Title: Bos taurus Glycylpeptide N-tetradecanoyltransferase 1 (NMT1)

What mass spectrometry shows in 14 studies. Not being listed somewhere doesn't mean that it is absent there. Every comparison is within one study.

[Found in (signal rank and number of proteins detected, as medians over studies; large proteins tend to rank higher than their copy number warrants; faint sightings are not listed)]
- myoblasts [rank 600 of 4800 (1 study)]
- granulosa cells [rank 1000 of 4100 (1 study)]
- rumen epithelium [rank 950 of 3000 (1 study)]
- testis [rank 1500 of 4400 (1 study)]
- blastocyst [rank 1100 of 2200 (2 studies, 780 to 1300)]
- endometrial epithelial cells [rank 960 of 1700 (1 study)]
- MDBK cells [rank 1400 of 3100 (1 study)]
- MDBK cells (Bos taurus with Caprine alphaherpesvirus 1) [rank 1400 of 3100 (1 study)]
- anterior pituitary [rank 1600 of 3800 (1 study)]
- kidney [rank 1900 of 5200 (1 study)]
- cumulus cells [rank 1300 of 2100 (1 study)]
- arcuate nucleus [rank 2100 of 4300 (1 study)]

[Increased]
- pools of 4 in vivo-developed embryos from Holstein donor cows | blastocyst vs 8-12 cell stage | quantified only in blastocyst (n=4)
- small extracellular vesicles isolated by ultracentrifugation from foetal bovine serum | heat inactivation after EV depletion vs no heat inactivation | 6.4× (n=3)
- small extracellular vesicles isolated by ultracentrifugation from foetal bovine serum | heat inactivation after EV depletion vs heat inactivation before EV depletion | 2.6× (n=3)

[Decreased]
- primary bovine myoblast lines derived from skeletal muscle and expanded in culture | conventional differentiation medium vs undifferentiated myoblasts in myoblast medium | 1.5× (n=2)